**yciH – Uncharacterized protein YciH in Escherichia coli [P08245]**

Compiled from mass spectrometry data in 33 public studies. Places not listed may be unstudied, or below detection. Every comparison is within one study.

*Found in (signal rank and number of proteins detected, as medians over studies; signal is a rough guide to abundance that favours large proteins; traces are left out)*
• cultured cells [rank 1100 of 2100 (27 studies, middle half 930 to 1200)]
• biofilm [rank 1200 of 2400 (1 study)]
• cultured cells (Escherichia coli with Escherichia phage hildybeyeler) [rank 1300 of 2400 (1 study)]
• cultured cells (Escherichia coli with Escherichia virus T7) [rank 1600 of 2700 (1 study)]

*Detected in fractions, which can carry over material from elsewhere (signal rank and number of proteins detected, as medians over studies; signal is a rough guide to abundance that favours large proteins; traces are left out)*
• cultured cells, 50S ribosomal subunits [rank 81 of 560 (1 study)]

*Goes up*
• Escherichia coli K-12 cells growing in LB | 90 min outgrowth vs stationary phase (0 min) | 5.8-fold (n=2)
• Escherichia coli K-12 DH5α cells grown in M9LB medium | exponential phase vs lag phase | 1.3-fold (n=3)
• Escherichia coli K-12 MG1655 cells grown in Gutnick minimal medium and nitrogen-starved for 24 h | hfq deletion vs wild type | 1.4-fold (n=3)
• Escherichia coli BW25113 cells grown anaerobically in LB with nitrate | tusA deletion vs wild type | 2-fold (n=3)
• Escherichia coli ATCC 25922 cells grown in LB to early stationary phase | corramycin (0.125x MIC) vs DMSO | 1.7-fold (n=4)

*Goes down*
• Escherichia coli K-12 cells | editing-deficient IleRS vs wild-type IleRS, both with clpB deletion and valine added | 1.7-fold (n=4)
• Escherichia coli K-12 cells | valine added vs no addition, editing-deficient IleRS with clpB deletion | 1.8-fold (n=4)
• Escherichia coli K-12 cells | norvaline added vs no addition, editing-deficient IleRS with clpB deletion | 1.6-fold (n=4)
• Escherichia coli K-12 cells | valine added vs no addition, editing-deficient IleRS | 2-fold (n=4)
• uropathogenic Escherichia coli CFT073 cells grown in MOPS glucose minimal medium | fur deletion vs wild type, anaerobic growth | 1.6-fold (n=3)
• Escherichia coli K-12 DH5α cells grown in M9LB medium | early stationary phase vs exponential phase | 1.5-fold (n=3)
• OOPS interphase (protein-RNA adducts) from UV-cross-linked Escherichia coli K-12 DH5α cells grown in M9LB medium | early stationary phase vs exponential phase | 1.6-fold (n=3)
• Escherichia coli K-12 MG1655 cells grown in Gutnick minimal medium and nitrogen-starved for 24 h | sdsR deletion vs wild type | 1.3-fold (n=3)
• Escherichia coli K-12 MG1655 cultures | 5x rnpA49 amplification vs rnpA49 parent, both at 30 C | 1.4-fold (n=2)
• Escherichia coli K-12 MG1655 cultures | 5x rnpA49 amplification vs rnpA49 parent, both at 40 C | 1.8-fold (n=2)